**At5g04830 – (thale cress) hypothetical protein, Arabidopsis thaliana**

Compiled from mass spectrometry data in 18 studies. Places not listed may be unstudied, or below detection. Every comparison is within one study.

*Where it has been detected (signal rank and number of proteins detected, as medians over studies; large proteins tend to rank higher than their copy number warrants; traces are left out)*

• root  rank 1100 of 6600 (3 studies, 610 to 2400)
• seedling  rank 1800 of 4900 (6 studies, 1100 to 3900)
• dry seed  rank 1500 of 2800 (1 study)
• leaf  rank 1700 of 3700 (3 studies, 1600 to 2400)
• shoot  rank 2100 of 5000 (2 studies, 1700 to 2400)
• whole plant  rank 2500 of 4600 (3 studies, 2100 to 3700)

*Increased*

• pNHP1 line vs wild type, in leaves of 28-day-old Arabidopsis thaliana plants: 1.9x (n=3)
• pNHP2 line vs wild type, in leaves of 28-day-old Arabidopsis thaliana plants: 1.8x (n=3)
• 24 h white light vs 0 h (etiolated), in whole seedlings of Arabidopsis thaliana Col-0 grown 3 days in the dark: 1.6x (n=3)
• carbon starvation vs control with carbon, in atg5 knockout, in Arabidopsis thaliana plants: 2x (n=4)
• nitrogen starvation vs control with nitrogen, in atg5 knockout, in Arabidopsis thaliana plants: 1.6x (n=4)
• nitrogen starvation vs control with nitrogen, in atg7 knockout, in Arabidopsis thaliana plants: 1.6x (n=4)
• carbon starvation vs control with carbon, in atg8 nine-gene mutant, in Arabidopsis thaliana plants: 2.5x (n=4)
• nitrogen starvation vs control with nitrogen, in atg8 nine-gene mutant, in Arabidopsis thaliana plants: 1.9x (n=4)

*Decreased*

• 10 mM KNO3 vs 1 mM KNO3, in nlp7 mutant, in roots of 11-day-old Arabidopsis thaliana seedlings: 1.7x (n=4)

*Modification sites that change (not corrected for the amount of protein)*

• K10 ubiquitination (K-ε-GG) (AT5G04830): dexamethasone (10 µM, 6 h, VND7 induction) vs mock, in VND7-VP16-GR line, in 10-day-old Arabidopsis thaliana seedlings: 2.5x higher (n=4)